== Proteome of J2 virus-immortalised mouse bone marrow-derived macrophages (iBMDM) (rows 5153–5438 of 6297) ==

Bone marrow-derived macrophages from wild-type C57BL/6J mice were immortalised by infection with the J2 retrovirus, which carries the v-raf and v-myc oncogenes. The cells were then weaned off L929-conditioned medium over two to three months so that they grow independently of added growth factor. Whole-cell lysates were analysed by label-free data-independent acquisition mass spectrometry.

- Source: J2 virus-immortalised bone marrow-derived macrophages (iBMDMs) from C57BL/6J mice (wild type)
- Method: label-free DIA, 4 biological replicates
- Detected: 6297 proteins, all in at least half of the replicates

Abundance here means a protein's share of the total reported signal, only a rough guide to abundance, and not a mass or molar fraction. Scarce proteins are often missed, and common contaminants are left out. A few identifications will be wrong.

5153. Trmt10a – tRNA methyltransferase 10 homolog A: 4.2 ppm
5154. Msrb2 – Methionine-R-sulfoxide reductase B2, mitochondrial: 4.2 ppm
5155. Slc24a5 – Sodium/potassium/calcium exchanger 5: 4.2 ppm, found in 3 of 4
5156. Sh2d3c – SH2 domain-containing protein 3C: 4.2 ppm
5157. Siae – Sialate O-acetylesterase: 4.2 ppm
5158. Arhgef18 – Rho guanine nucleotide exchange factor 18: 4.1 ppm
5159. Tab1 – TGF-beta-activated kinase 1 and MAP3K7-binding protein 1: 4.1 ppm
5160. Tada1 – Transcriptional adapter 1: 4.1 ppm, found in 2 of 4
5161. Csnk1g3 – Casein kinase I isoform gamma-3: 4.1 ppm
5162. Nmi – N-myc-interactor: 4.1 ppm
5163. Fars2 – Phenylalanine--tRNA ligase, mitochondrial: 4.1 ppm
5164. Ankrd52 – Serine/threonine-protein phosphatase 6 regulatory ankyrin repeat subunit C: 4.1 ppm
5165. Kif1b – Kinesin-like protein KIF1B: 4.1 ppm
5166. Hps5 – BLOC-2 complex member HPS5: 4.1 ppm
5167. Churc1 – Protein Churchill: 4.1 ppm
5168. Snx7 – Sorting nexin-7: 4.1 ppm
5169. Eef2kmt – Protein-lysine N-methyltransferase EEF2KMT: 4.1 ppm
5170. Septin3 – Neuronal-specific septin-3: 4.1 ppm, found in 3 of 4
5171. Kdm4a – Lysine-specific demethylase 4A: 4.1 ppm
5172. Rufy2 – RUN and FYVE domain-containing protein 2: 4.1 ppm
5173. Hdac4 – Histone deacetylase 4: 4.1 ppm
5174. Plxna1 – Plexin-A1: 4.1 ppm
5175. Arfrp1 – ADP-ribosylation factor-related protein 1: 4.1 ppm
5176. Med11 – Mediator of RNA polymerase II transcription subunit 11: 4.1 ppm
5177. Taf1c – TATA box-binding protein-associated factor RNA polymerase I subunit C: 4.1 ppm
5178. Nbr1 – Next to BRCA1 gene 1 protein: 4.1 ppm, found in 3 of 4
5179. Tstd3 – Thiosulfate sulfurtransferase/rhodanese-like domain-containing protein 3: 4.1 ppm, found in 3 of 4
5180. Capn5 – Calpain-5: 4 ppm
5181. Mitd1 – MIT domain-containing protein 1: 4 ppm
5182. Ndufaf6 – NADH dehydrogenase (ubiquinone) complex I, assembly factor 6: 4 ppm
5183. Nlrc4 – NLR family CARD domain-containing protein 4: 4 ppm
5184. Tspyl1 – Testis-specific Y-encoded-like protein 1: 4 ppm
5185. Agpat3 – 1-acyl-sn-glycerol-3-phosphate acyltransferase gamma: 4 ppm
5186. Parp10 – Protein mono-ADP-ribosyltransferase PARP10: 4 ppm
5187. Pole2 – DNA polymerase epsilon subunit 2: 4 ppm
5188. Bicra – BRD4-interacting chromatin-remodeling complex-associated protein: 4 ppm
5189. Itfg2 – KICSTOR complex protein ITFG2: 4 ppm
5190. Stard3 – StAR-related lipid transfer protein 3: 4 ppm
5191. Zmiz2 – Zinc finger MIZ domain-containing protein 2: 4 ppm
5192. Dennd2d – DENN domain-containing protein 2D: 4 ppm
5193. Abcc5 – ATP-binding cassette sub-family C member 5: 4 ppm
5194. Tcf20 – Transcription factor 20: 4 ppm
5195. Cfap36 – Cilia- and flagella-associated protein 36: 4 ppm, found in 3 of 4
5196. Galnt1 – Polypeptide N-acetylgalactosaminyltransferase 1: 4 ppm
5197. C2cd2l – Phospholipid transfer protein C2CD2L: 4 ppm
5198. Rnf135 – E3 ubiquitin-protein ligase RNF135: 4 ppm
5199. Rnf216 – E3 ubiquitin-protein ligase RNF216: 4 ppm
5200. Crtc3 – CREB-regulated transcription coactivator 3: 4 ppm
5201. Recql4 – ATP-dependent DNA helicase Q4: 4 ppm
5202. Uxs1 – UDP-glucuronic acid decarboxylase 1: 4 ppm
5203. Paox – Peroxisomal N(1)-acetyl-spermine/spermidine oxidase: 4 ppm
5204. Fam3a – Protein FAM3A: 4 ppm
5205. Mcub – Calcium uniporter regulatory subunit MCUb, mitochondrial: 3.9 ppm
5206. Cdk8 – Cyclin-dependent kinase 8: 3.9 ppm
5207. Med6 – Mediator of RNA polymerase II transcription subunit 6: 3.9 ppm
5208. Dcaf11 – DDB1- and CUL4-associated factor 11: 3.9 ppm
5209. Wdr44 – WD repeat-containing protein 44: 3.9 ppm
5210. Kif16b – Kinesin-like protein KIF16B: 3.9 ppm
5211. Kif1c – Kinesin-like protein KIF1C: 3.9 ppm
5212. Specc1l – Cytospin-A: 3.9 ppm
5213. Socs6 – Suppressor of cytokine signaling 6: 3.9 ppm
5214. Bin3 – Bridging integrator 3: 3.9 ppm
5215. Stx2 – Syntaxin-2: 3.9 ppm
5216. Trps1 – Zinc finger transcription factor Trps1: 3.9 ppm
5217. Stat5b – Signal transducer and activator of transcription 5B: 3.9 ppm, found in 2 of 4
5218. Bbx – HMG box transcription factor BBX: 3.9 ppm
5219. Zcchc7 – Zinc finger CCHC domain-containing protein 7: 3.9 ppm
5220. Mtrf1l – Peptide chain release factor 1-like, mitochondrial: 3.9 ppm
5221. Lclat1 – Lysocardiolipin acyltransferase 1: 3.9 ppm
5222. Gxylt1 – Glucoside xylosyltransferase 1: 3.9 ppm, found in 3 of 4
5223. Mtrf1 – Peptide chain release factor 1, mitochondrial: 3.9 ppm
5224. Prkch – Protein kinase C eta type: 3.9 ppm
5225. Yif1a – Protein YIF1A: 3.9 ppm
5226. Gnptg – N-acetylglucosamine-1-phosphotransferase subunit gamma: 3.9 ppm
5227. Kmt2d – Histone-lysine N-methyltransferase 2D: 3.9 ppm
5228. Csad – Cysteine sulfinic acid decarboxylase: 3.9 ppm
5229. Kifbp – KIF-binding protein: 3.9 ppm
5230. Vps37b – Vacuolar protein sorting-associated protein 37B: 3.9 ppm
5231. Plaur – Urokinase plasminogen activator surface receptor: 3.9 ppm, found in 3 of 4
5232. Phka2 – Phosphorylase b kinase regulatory subunit alpha, liver isoform: 3.9 ppm, found in 3 of 4
5233. Tinf2 – TERF1-interacting nuclear factor 2: 3.8 ppm
5234. Tmem144 – Transmembrane protein 144: 3.8 ppm
5235. Bltp3b – Bridge-like lipid transfer protein family member 3B: 3.8 ppm
5236. Cnnm3 – Metal transporter CNNM3: 3.8 ppm
5237. Trappc9 – Trafficking protein particle complex subunit 9: 3.8 ppm
5238. Cdk5rap1 – Mitochondrial tRNA methylthiotransferase CDK5RAP1: 3.8 ppm
5239. Zdhhc6 – Palmitoyltransferase ZDHHC6: 3.8 ppm
5240. Bbc3 – Bcl-2-binding component 3: 3.8 ppm, found in 2 of 4
5241. Zmym2 – Zinc finger MYM-type protein 2: 3.8 ppm
5242. Zfyve1 – Zinc finger FYVE domain-containing protein 1: 3.8 ppm
5243. Plscr3 – Phospholipid scramblase 3: 3.8 ppm
5244. Bicd1/Bicd2 – Protein bicaudal D homolog 1: 3.8 ppm
5245. Alkbh4 – Alpha-ketoglutarate-dependent dioxygenase alkB homolog 4: 3.8 ppm
5246. Strada – STE20-related kinase adapter protein alpha: 3.8 ppm
5247. Epb41l1 – Band 4.1-like protein 1: 3.8 ppm
5248. Gtf2h1 – General transcription factor IIH subunit 1: 3.8 ppm
5249. Rad9a – Cell cycle checkpoint control protein RAD9A: 3.8 ppm
5250. Ica1 – Islet cell autoantigen 1: 3.8 ppm
5251. Edem3 – ER degradation-enhancing alpha-mannosidase-like protein 3: 3.8 ppm
5252. Rmnd1 – Required for meiotic nuclear division protein 1 homolog: 3.8 ppm
5253. Apobec1 – C->U-editing enzyme APOBEC-1: 3.8 ppm
5254. Mettl5 – rRNA N(6)-adenosine-methyltransferase METTL5: 3.7 ppm, found in 3 of 4
5255. Cep250 – Centrosome-associated protein CEP250: 3.7 ppm
5256. Tmem39b – Transmembrane protein 39B: 3.7 ppm
5257. Bap1 – Ubiquitin carboxyl-terminal hydrolase BAP1: 3.7 ppm, found in 3 of 4
5258. Mmgt2 – Membrane magnesium transporter 2: 3.7 ppm, found in 3 of 4
5259. Oasl1 – 2'-5'-oligoadenylate synthase-like protein 1: 3.7 ppm, found in 3 of 4
5260. Insr – Insulin receptor: 3.7 ppm
5261. Rusf1 – RUS family member 1: 3.7 ppm
5262. Hpdl – 4-hydroxyphenylpyruvate dioxygenase-like protein: 3.7 ppm
5263. Osbpl1a – Oxysterol-binding protein-related protein 1: 3.7 ppm
5264. Ckap2l – Cytoskeleton-associated protein 2-like: 3.7 ppm
5265. Them4 – Acyl-coenzyme A thioesterase THEM4: 3.7 ppm
5266. Msi2 – RNA-binding protein Musashi homolog 2: 3.7 ppm
5267. Retreg1 – Reticulophagy regulator 1: 3.7 ppm
5268. Ndc80 – Kinetochore protein NDC80 homolog: 3.7 ppm, found in 3 of 4
5269. Cep78 – Centrosomal protein of 78 kDa: 3.7 ppm
5270. Q91WE4 – UPF0729 protein C18orf32 homolog: 3.7 ppm, found in 3 of 4
5271. Smg5 – Nonsense-mediated mRNA decay factor SMG5: 3.7 ppm
5272. Rnaset2a/Rnaset2b – Ribonuclease T2-A: 3.7 ppm
5273. Vps37a – Vacuolar protein sorting-associated protein 37A: 3.7 ppm
5274. Chd2 – Chromodomain-helicase-DNA-binding protein 2: 3.7 ppm
5275. Mindy2 – Ubiquitin carboxyl-terminal hydrolase MINDY-2: 3.7 ppm
5276. Fnip1 – Folliculin-interacting protein 1: 3.7 ppm, found in 3 of 4
5277. Reps2 – RalBP1-associated Eps domain-containing protein 2: 3.7 ppm
5278. Cux1 – Homeobox protein cut-like 1: 3.7 ppm
5279. Kat6a – Histone acetyltransferase KAT6A: 3.7 ppm
5280. Lilrb4a – Leukocyte immunoglobulin-like receptor subfamily B member 4A: 3.7 ppm
5281. Ankrd40 – Ankyrin repeat domain-containing protein 40: 3.7 ppm
5282. Oas2 – 2'-5'-oligoadenylate synthase 2: 3.7 ppm, found in 3 of 4
5283. Thap12 – 52 kDa repressor of the inhibitor of the protein kinase: 3.7 ppm
5284. Rad17 – Cell cycle checkpoint protein RAD17: 3.6 ppm
5285. Ssh2 – Protein phosphatase Slingshot homolog 2: 3.6 ppm
5286. Cmip – C-Maf-inducing protein: 3.6 ppm
5287. Pycr1 – Pyrroline-5-carboxylate reductase 1, mitochondrial: 3.6 ppm
5288. Dhx58 – ATP-dependent RNA helicase DHX58: 3.6 ppm, found in 3 of 4
5289. Arhgap31 – Rho GTPase-activating protein 31: 3.6 ppm
5290. Ess2 – Splicing factor ESS-2 homolog: 3.6 ppm
5291. Casp2 – Caspase-2: 3.6 ppm
5292. Sacs – Sacsin: 3.6 ppm
5293. Mplkip – M-phase-specific PLK1-interacting protein: 3.6 ppm
5294. Q8VCE4 – Uncharacterized protein C9orf40 homolog: 3.6 ppm
5295. Cep41 – Centrosomal protein of 41 kDa: 3.6 ppm
5296. Polk – DNA polymerase kappa: 3.6 ppm, found in 3 of 4
5297. Scrn3 – Secernin-3: 3.6 ppm
5298. Ap4b1 – AP-4 complex subunit beta-1: 3.6 ppm
5299. Pick1 – PRKCA-binding protein: 3.6 ppm
5300. Lyrm2 – LYR motif-containing protein 2: 3.6 ppm, found in 3 of 4
5301. Cd47 – Leukocyte surface antigen CD47: 3.6 ppm
5302. Alkbh7 – Alpha-ketoglutarate-dependent dioxygenase alkB homolog 7, mitochondrial: 3.6 ppm
5303. Wrap53 – Telomerase Cajal body protein 1: 3.6 ppm
5304. Mgmt – Methylated-DNA--protein-cysteine methyltransferase: 3.6 ppm
5305. Maged1 – Melanoma-associated antigen D1: 3.6 ppm
5306. Mtnd4 – NADH-ubiquinone oxidoreductase chain 4: 3.6 ppm, found in 2 of 4
5307. Prkci – Protein kinase C iota type: 3.6 ppm
5308. Mapre3 – Microtubule-associated protein RP/EB family member 3: 3.6 ppm
5309. Orc6 – Origin recognition complex subunit 6: 3.6 ppm, found in 2 of 4
5310. Rin3 – Ras and Rab interactor 3: 3.6 ppm
5311. Adnp2 – Activity-dependent neuroprotector homeobox protein 2: 3.5 ppm
5312. Rpap2 – Putative RNA polymerase II subunit B1 CTD phosphatase Rpap2: 3.5 ppm
5313. Slc35a3 – UDP-N-acetylglucosamine transporter: 3.5 ppm
5314. Slc33a1 – Acetyl-coenzyme A transporter 1: 3.5 ppm
5315. Prr12 – Proline-rich protein 12: 3.5 ppm
5316. Gamt – Guanidinoacetate N-methyltransferase: 3.5 ppm, found in 3 of 4
5317. Plod2 – Procollagen-lysine,2-oxoglutarate 5-dioxygenase 2: 3.5 ppm
5318. Pphln1 – Periphilin-1: 3.5 ppm
5319. Sh2b1 – SH2B adapter protein 1: 3.5 ppm
5320. Bcor – BCL-6 corepressor: 3.5 ppm
5321. Pdss1 – All trans-polyprenyl-diphosphate synthase PDSS1: 3.5 ppm
5322. Map4k5 – Mitogen-activated protein kinase kinase kinase kinase 5: 3.5 ppm
5323. Arsa – Arylsulfatase A: 3.5 ppm
5324. Arid4b – AT-rich interactive domain-containing protein 4B: 3.5 ppm
5325. Pcmtd2 – Protein-L-isoaspartate O-methyltransferase domain-containing protein 2: 3.5 ppm
5326. Rasal1 – RasGAP-activating-like protein 1: 3.5 ppm
5327. Sec61a2 – Protein transport protein Sec61 subunit alpha isoform 2: 3.5 ppm
5328. Mospd1 – Motile sperm domain-containing protein 1: 3.5 ppm
5329. Bag4 – BAG family molecular chaperone regulator 4: 3.5 ppm
5330. Syne3 – Nesprin-3: 3.5 ppm
5331. Otud5 – OTU domain-containing protein 5: 3.5 ppm
5332. Ap5s1 – AP-5 complex subunit sigma-1: 3.5 ppm, found in 3 of 4
5333. Fanci – Fanconi anemia group I protein homolog: 3.4 ppm
5334. Prkdc – DNA-dependent protein kinase catalytic subunit: 3.4 ppm
5335. Pik3c2a – Phosphatidylinositol 4-phosphate 3-kinase C2 domain-containing subunit alpha: 3.4 ppm
5336. Asb6 – Ankyrin repeat and SOCS box protein 6: 3.4 ppm, found in 3 of 4
5337. Slc12a6 – Solute carrier family 12 member 6: 3.4 ppm
5338. Fndc3b – Fibronectin type III domain-containing protein 3B: 3.4 ppm, found in 3 of 4
5339. Haus7 – HAUS augmin-like complex subunit 7: 3.4 ppm
5340. Dpp8 – Dipeptidyl peptidase 8: 3.4 ppm
5341. Trmt44 – Probable tRNA (uracil-O(2)-)-methyltransferase: 3.4 ppm
5342. Taf1 – Transcription initiation factor TFIID subunit 1: 3.4 ppm
5343. Klhl7 – Kelch-like protein 7: 3.4 ppm, found in 3 of 4
5344. Tada3 – Transcriptional adapter 3: 3.4 ppm
5345. Stk11 – Serine/threonine-protein kinase STK11: 3.4 ppm
5346. Tpmt – Thiopurine S-methyltransferase: 3.4 ppm
5347. Hrob – Homologous recombination OB-fold protein: 3.4 ppm
5348. Bet1l – BET1-like protein: 3.4 ppm, found in 3 of 4
5349. Rfx5 – DNA-binding protein Rfx5: 3.4 ppm
5350. Nudt7 – Peroxisomal coenzyme A diphosphatase NUDT7: 3.4 ppm
5351. Plekhm2 – Pleckstrin homology domain-containing family M member 2: 3.4 ppm
5352. Gtse1 – G2 and S phase-expressed protein 1: 3.4 ppm
5353. Itpr1 – Inositol 1,4,5-trisphosphate-gated calcium channel ITPR1: 3.4 ppm
5354. Brip1 – Fanconi anemia group J protein homolog: 3.4 ppm
5355. Fibp – Acidic fibroblast growth factor intracellular-binding protein: 3.4 ppm
5356. Smad4 – Mothers against decapentaplegic homolog 4: 3.4 ppm
5357. Atrn – Attractin: 3.4 ppm
5358. Tsen34 – tRNA-splicing endonuclease subunit Sen34: 3.4 ppm
5359. Stard4 – StAR-related lipid transfer protein 4: 3.4 ppm
5360. Luzp1 – Leucine zipper protein 1: 3.3 ppm
5361. Cdin1 – CDAN1-interacting nuclease 1: 3.3 ppm
5362. Arl4c – ADP-ribosylation factor-like protein 4C: 3.3 ppm
5363. Ubac1 – Ubiquitin-associated domain-containing protein 1: 3.3 ppm
5364. Hvcn1 – Voltage-gated hydrogen channel 1: 3.3 ppm
5365. Pip5k1c – Phosphatidylinositol 4-phosphate 5-kinase type-1 gamma: 3.3 ppm
5366. Atp8a1 – Phospholipid-transporting ATPase IA: 3.3 ppm
5367. Ptpn9 – Tyrosine-protein phosphatase non-receptor type 9: 3.3 ppm
5368. Cdkn1b – Cyclin-dependent kinase inhibitor 1B: 3.3 ppm, found in 3 of 4
5369. Lrrc75a – Leucine-rich repeat-containing protein 75A: 3.3 ppm
5370. Ears2 – Nondiscriminating glutamyl-tRNA synthetase EARS2, mitochondrial: 3.3 ppm
5371. Ncapg2 – Condensin-2 complex subunit G2: 3.3 ppm
5372. Supt20h – Transcription factor SPT20 homolog: 3.3 ppm
5373. Epc1 – Enhancer of polycomb homolog 1: 3.3 ppm
5374. Spag5 – Sperm-associated antigen 5: 3.3 ppm
5375. Tank – TRAF family member-associated NF-kappa-B activator: 3.3 ppm
5376. Hmbox1 – Homeobox-containing protein 1: 3.3 ppm
5377. Gkap1 – G kinase-anchoring protein 1: 3.3 ppm
5378. Slc39a6 – Zinc transporter ZIP6: 3.3 ppm
5379. Lipt2 – Octanoyl-[acyl-carrier-protein]:protein N-octanoyltransferase LIPT2, mitochondrial: 3.3 ppm, found in 3 of 4
5380. N4bp1 – NEDD4-binding protein 1: 3.3 ppm
5381. Nav1 – Neuron navigator 1: 3.3 ppm
5382. Sdhaf2 – Succinate dehydrogenase assembly factor 2, mitochondrial: 3.3 ppm
5383. Ncoa6 – Nuclear receptor coactivator 6: 3.3 ppm
5384. Kdm6a – Lysine-specific demethylase 6A: 3.3 ppm
5385. Eogt – EGF domain-specific O-linked N-acetylglucosamine transferase: 3.3 ppm
5386. Hdhd3 – Haloacid dehalogenase-like hydrolase domain-containing protein 3: 3.3 ppm
5387. Eri3 – ERI1 exoribonuclease 3: 3.2 ppm, found in 3 of 4
5388. Asxl2 – Putative Polycomb group protein ASXL2: 3.2 ppm
5389. Fpgs – Folylpolyglutamate synthase, mitochondrial: 3.2 ppm
5390. Hps1 – BLOC-3 complex member HPS1: 3.2 ppm, found in 3 of 4
5391. Swi5 – DNA repair protein SWI5 homolog: 3.2 ppm
5392. Slc25a26 – Mitochondrial S-adenosylmethionine carrier protein: 3.2 ppm, found in 3 of 4
5393. Paxip1 – PAX-interacting protein 1: 3.2 ppm
5394. Ndel1 – Nuclear distribution protein nudE-like 1: 3.2 ppm, found in 3 of 4
5395. Pan2 – PAN2-PAN3 deadenylation complex catalytic subunit Pan2: 3.2 ppm
5396. Phospho1 – Phosphoethanolamine/phosphocholine phosphatase: 3.2 ppm
5397. Tapt1 – Transmembrane anterior posterior transformation protein 1: 3.2 ppm
5398. Snx20 – Sorting nexin-20: 3.2 ppm
5399. Ccm2 – Cerebral cavernous malformations protein 2 homolog: 3.2 ppm
5400. Mettl15 – 12S rRNA N(4)-cytidine methyltransferase METTL15: 3.2 ppm
5401. Agpat4 – 1-acyl-sn-glycerol-3-phosphate acyltransferase delta: 3.2 ppm, found in 3 of 4
5402. Fbrs – Probable fibrosin-1: 3.2 ppm
5403. Ptpro – Receptor-type tyrosine-protein phosphatase O: 3.2 ppm
5404. Mtfp1 – Mitochondrial fission process protein 1: 3.2 ppm
5405. Zfp91 – E3 ubiquitin-protein ligase ZFP91: 3.2 ppm, found in 3 of 4
5406. Rmc1 – Regulator of MON1-CCZ1 complex: 3.2 ppm
5407. Dcp2 – m7GpppN-mRNA hydrolase: 3.2 ppm
5408. Heatr5a – HEAT repeat-containing protein 5A: 3.2 ppm
5409. Grk6 – G protein-coupled receptor kinase 6: 3.2 ppm
5410. Tep1 – Telomerase protein component 1: 3.2 ppm, found in 3 of 4
5411. Gatc – Glutamyl-tRNA(Gln) amidotransferase subunit C, mitochondrial: 3.2 ppm, found in 2 of 4
5412. Bfar – Bifunctional apoptosis regulator: 3.2 ppm
5413. Tom1l2 – TOM1-like protein 2: 3.2 ppm
5414. Dcaf1 – DDB1- and CUL4-associated factor 1: 3.2 ppm
5415. Tysnd1 – Peroxisomal leader peptide-processing protease: 3.2 ppm
5416. Hkdc1 – Hexokinase HKDC1: 3.2 ppm
5417. Rbmx2 – RNA-binding motif protein, X-linked 2: 3.2 ppm
5418. Ip6k1 – Inositol hexakisphosphate kinase 1: 3.1 ppm
5419. Ska3 – SKA complex subunit 3: 3.1 ppm
5420. Slc12a4 – Solute carrier family 12 member 4: 3.1 ppm, found in 3 of 4
5421. Btbd9 – BTB/POZ domain-containing protein 9: 3.1 ppm, found in 3 of 4
5422. Cdyl – Chromodomain Y-like protein: 3.1 ppm
5423. Lrrc8d – Volume-regulated anion channel subunit LRRC8D: 3.1 ppm, found in 3 of 4
5424. Miga2 – Mitoguardin 2: 3.1 ppm, found in 3 of 4
5425. Akt2 – RAC-beta serine/threonine-protein kinase: 3.1 ppm
5426. Fbxl15 – F-box/LRR-repeat protein 15: 3.1 ppm
5427. Mtm1 – Myotubularin: 3.1 ppm, found in 3 of 4
5428. Hdac5 – Histone deacetylase 5: 3.1 ppm
5429. Lrrc14 – Leucine-rich repeat-containing protein 14: 3.1 ppm
5430. Eapp – E2F-associated phosphoprotein: 3.1 ppm
5431. Mtmr14 – Phosphatidylinositol-3,5-bisphosphate 3-phosphatase MTMR14: 3.1 ppm
5432. Ifi211/Ifi205a – Interferon-activable protein 211: 3.1 ppm, found in 3 of 4
5433. Pak4 – Serine/threonine-protein kinase PAK 4: 3.1 ppm
5434. Snrnp35 – U11/U12 small nuclear ribonucleoprotein 35 kDa protein: 3.1 ppm, found in 3 of 4
5435. Sec22a – Vesicle-trafficking protein SEC22a: 3.1 ppm
5436. Atp2c1 – Calcium-transporting ATPase type 2C member 1: 3 ppm
5437. Mpp7 – MAGUK p55 subfamily member 7: 3 ppm
5438. Brd9 – Bromodomain-containing protein 9: 3 ppm